== Taldo1 – Transaldolase in Rattus norvegicus [Q9EQS0] ==

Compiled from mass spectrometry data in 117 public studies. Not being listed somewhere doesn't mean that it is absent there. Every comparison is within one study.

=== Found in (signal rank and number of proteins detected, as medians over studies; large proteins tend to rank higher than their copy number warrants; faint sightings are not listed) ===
* INS-1 832/13 cells | rank 54 of 3200 (1 study)
* oligodendrocyte precursor cells | rank 58 of 3400 (1 study)
* INS-1 cells | rank 75 of 5000 (1 study)
* PC12 cells | rank 76 of 3600 (3 studies, 71 to 250)
* NR8383 cells | rank 100 of 3700 (2 studies, 90 to 110)
* spleen | rank 120 of 2600 (1 study)
* lateral septum | rank 140 of 3800 (1 study)
* NR8383 macrophages | rank 84 of 1300 (1 study)
* cortical neurons | rank 140 of 3300 (2 studies, 54 to 240)
* RCS cells | rank 160 of 3400 (1 study)
* cultured neuronal cells | rank 240 of 6300 (1 study)
* ependymal cells | rank 110 of 1100 (1 study)
* neurointermediate lobe of pituitary | rank 300 of 7400 (2 studies, 260 to 330)
* nucleus accumbens | rank 270 of 5900 (2 studies, 190 to 340)
* INS-1E cells | rank 280 of 6300 (2 studies)
* prostate | rank 220 of 3900 (1 study)
* liver microtissues | rank 110 of 880 (1 study)
* frontal cortex | rank 280 of 5800 (2 studies, 180 to 390)
* medial prefrontal cortex | rank 250 of 4500 (1 study)
* lung | rank 290 of 5100 (3 studies, 160 to 330)
* heart primordium | rank 370 of 7200 (1 study)
* skin | rank 130 of 780 (1 study)
* kidney tubules | rank 380 of 5900 (1 study)
* thymus | rank 310 of 3800 (1 study)
* primitive heart tube | rank 430 of 7100 (1 study)
* kidney | rank 340 of 4000 (6 studies, 190 to 410)
* retina | rank 120 of 520 (2 studies, 120 to 130)
* Sertoli cells | rank 360 of 4400 (1 study)
* colon | rank 240 of 1800 (1 study)
* ovary | rank 280 of 2400 (1 study)
* glomerulus | rank 450 of 6200 (1 study)
* trigeminal ganglion | rank 410 of 4800 (1 study)
* cochlea | rank 280 of 2000 (1 study)
* hippocampus | rank 420 of 4200 (10 studies, middle half 400 to 590)
* saliva | rank 120 of 360 (1 study)
* brain | rank 390 of 3200 (9 studies, middle half 360 to 470)
* cardiomyocytes | rank 430 of 3500 (4 studies, 290 to 660)
* liver | rank 410 of 3000 (14 studies, middle half 330 to 540)
* cerebral cortex | rank 480 of 3900 (1 study)
* R28 cells | rank 500 of 4200 (1 study)
* spinal cord | rank 580 of 5500 (4 studies, 260 to 670)
* bronchoalveolar lavage fluid | rank 180 of 470 (1 study)
* intestinal fluid | rank 180 of 480 (1 study)
* spermatids | rank 570 of 4200 (1 study)
* medial amygdala | rank 590 of 4500 (1 study)
* cerebellum molecular layer | rank 640 of 5100 (1 study)
* cerebellar white matter | rank 630 of 4900 (1 study)
* astrocytes | rank 450 of 2200 (2 studies, 420 to 490)
* left atrium | rank 730 of 5600 (1 study)
* spermatocytes | rank 640 of 4300 (1 study)
* C6 cells | rank 320 of 1100 (2 studies, 250 to 380)
* right atrium | rank 780 of 5700 (1 study)
* submandibular gland | rank 710 of 4700 (1 study)
* primary hepatocytes | rank 490 of 2200 (1 study)
* visual cortex | rank 460 of 1900 (1 study)
* cardiac fibroblasts | rank 560 of 2800 (1 study)
* bone marrow mesenchymal stromal cells | rank 940 of 7300 (1 study)
* testis | rank 620 of 3000 (4 studies, 500 to 870)
* heart left ventricle | rank 660 of 3300 (4 studies, 420 to 850)
* left ventricle | rank 850 of 5400 (1 study)
* heart ventricle | rank 560 of 2100 (1 study)
* right ventricle | rank 690 of 3200 (2 studies, 650 to 720)
* heart | rank 710 of 3100 (12 studies, middle half 650 to 820)
* neocortex | rank 760 of 3300 (1 study)
* cardiomyocyte-neuron co-culture | rank 670 of 2500 (1 study)
* skeletal muscle | rank 710 of 2600 (2 studies, 620 to 800)
* periodontal ligament | rank 400 of 600 (1 study)
* spinal dorsal horn | rank 700 of 1700 (1 study)
* muscle | rank 650 of 1400 (1 study)
* biotube graft | rank 710 of 1600 (1 study)
* atrial cardiomyocytes | rank 2100 of 4400 (1 study)

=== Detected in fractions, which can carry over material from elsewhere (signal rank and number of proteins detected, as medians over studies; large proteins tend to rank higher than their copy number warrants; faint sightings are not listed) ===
* INS-1E cells, cytoplasm | rank 120 of 6800 (1 study)
* cultured neuronal cells, culture medium | rank 97 of 2900 (1 study)
* NR8383 macrophages, culture medium | rank 44 of 540 (1 study)
* NR8383 cells, culture medium | rank 49 of 450 (1 study)
* prefrontal cortex, synaptosol | rank 140 of 850 (1 study)
* juxtamedullary renal cortex, depleted of abundant proteins | rank 220 of 1500 (1 study)
* PC12 cells, culture medium | rank 240 of 1600 (2 studies, 180 to 290)
* prefrontal cortex, cytosol | rank 220 of 1200 (2 studies)
* C6 cells, culture medium | rank 160 of 630 (1 study)
* outer renal cortex, depleted of abundant proteins | rank 260 of 1500 (1 study)
* frontal cortex, synaptosomes | rank 630 of 6700 (1 study)
* L6 myoblasts, membranes | rank 620 of 6200 (1 study)
* hippocampus, synaptoneurosomes | rank 960 of 3800 (1 study)
* liver, microsomes | rank 1500 of 5400 (1 study)

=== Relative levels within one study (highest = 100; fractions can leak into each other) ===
* kidney 100, spleen 95, lung 82, liver 80, down to skeletal muscle 18
* kidney 100, lung 71, skeletal muscle 26, testis 24
* fractions of INS-1E cells: cytoplasm 100, whole 37, membranes 1, nucleus 1

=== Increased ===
* angiotumoroid (tumor cells plus microvascular fragments) vs tumor cell spheroid — angiotumoroids of primary rat breast tumor cells co-cultured with adipose-derived microvascular fragments in low-attachment culture vs spheroids of primary rat breast tumor cells grown in low-attachment culture — 1.7× (n=4)

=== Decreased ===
* 1 day of differentiation vs undifferentiated myoblasts — membrane-enriched fraction of rat L6 myoblast cell line differentiated into myotubes — 1.4× (n=3)
* 3 days of differentiation vs undifferentiated myoblasts — membrane-enriched fraction of rat L6 myoblast cell line differentiated into myotubes — 1.3× (n=3)
* VAMP7 knockout vs wild type — secreted proteins in the culture medium of rat PC12 cells — 2.4× (n=3)

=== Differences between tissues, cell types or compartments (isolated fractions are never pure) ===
* C6 glioma cells vs astrocytes — Rattus norvegicus — 1.8× higher (n=11)
* defect callus with scaffold vs contralateral bone, diabetic rats, 21 days — femoral bone tissue of rats — 1.5× lower (n=4)
* cytoplasm vs total lysate — Rattus norvegicus INS-1E cells — 2× higher (n=3)
* membrane fraction vs total lysate — Rattus norvegicus INS-1E cells — 81× lower (n=3)
* nucleus vs total lysate — Rattus norvegicus INS-1E cells — 62× lower (n=3)
* lung vs kidney — Rattus norvegicus — 1.5× lower (n=4)
* skeletal muscle vs liver, both fresh frozen — Rattus norvegicus — 2.5× lower (n=4)
* leg muscle vs kidney — Rattus norvegicus — 3.5× lower (n=4)
* testis vs liver, both fresh frozen — Rattus norvegicus — 2× lower (n=4)
* testis vs kidney — Rattus norvegicus — 4.1× lower (n=4)